## Sus scrofa ARHGEF18, Rho/Rac guanine nucleotide exchange factor 18 [A0A8D1EBT1]

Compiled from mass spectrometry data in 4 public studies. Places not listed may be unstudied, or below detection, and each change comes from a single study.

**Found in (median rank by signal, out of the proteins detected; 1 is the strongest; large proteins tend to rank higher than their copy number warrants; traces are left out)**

  endometrium; no. 3300 of 5100 (1 study)
  pancreas; no. 4200 of 6900 (1 study)
  lung; no. 4100 of 6100 (1 study)
  pancreatic ductal organoids; no. 5100 of 8300 (1 study)